CELE_M02H5.8 – 30S ribosomal protein S15 in Caenorhabditis elegans

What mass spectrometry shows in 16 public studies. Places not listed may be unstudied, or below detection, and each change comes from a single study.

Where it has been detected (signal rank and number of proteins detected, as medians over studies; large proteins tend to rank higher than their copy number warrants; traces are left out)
• whole body; rank 480 of 4900 (4 studies, 230 to 1900)
• young adult; rank 770 of 4900 (1 study)
• intestine; rank 830 of 2100 (1 study)
• L4 larva; rank 770 of 1700 (1 study)
• larva; rank 1400 of 3300 (1 study)
• whole animal; rank 1200 of 2200 (1 study)
• whole organism; rank 1800 of 4100 (4 studies, 540 to 1800)
• gonad; rank 1400 of 2500 (1 study)
• adult worm; rank 1400 of 2100 (1 study)

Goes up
• adult day 5 vs adult day 1 [single whole adult Caenorhabditis elegans worms]: 1.7x (n=11)
• UV-B (60 mJ/cm2, 6 h) vs mock treatment [whole L1 larvae of Caenorhabditis elegans (wild type N2)]: 1.7x (n=5)
• UV-B (60 mJ/cm2, 6 h) vs mock treatment [whole L1 larvae of Caenorhabditis elegans lin-52(n771) mutants]: 1.6x (n=5)
• L3 larvae (exiting dauer) vs dauer larvae [whole daf-2(e1370) mutant Caenorhabditis elegans larvae]: 16x (n=3)
• daf-2(e1370) vs wild type, both at day 15 of adulthood [whole adult C. elegans worms]: 1.6x (n=4)

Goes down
• adult day 10 vs adult day 5 [single whole adult Caenorhabditis elegans worms]: 3.1x (n=10)
• added Sip1 vs no added chaperone [soluble fraction of lysate from non-synchronized hsp-17 deletion Caenorhabditis elegans heated at 37 °C]: 2.4x (n=4)
• day 15 vs day 1 of adulthood, wild type [whole adult C. elegans worms]: 4.4x (n=4)
• tif-1A RNAi vs control RNAi at adult day 12 [whole adult Caenorhabditis elegans worms fed E. coli HT115]: 1.5x (n=5)
• ncl-1 RNAi vs control RNAi at adult day 12 [whole adult Caenorhabditis elegans worms fed E. coli HT115]: 1.6x (n=5)

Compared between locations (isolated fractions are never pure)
• gonad vs intestine, single-worm tissue [Caenorhabditis elegans]: 4.2x lower (n=6)
• gonad vs intestine, tissue pooled from five worms [Caenorhabditis elegans]: 2.6x lower (n=4)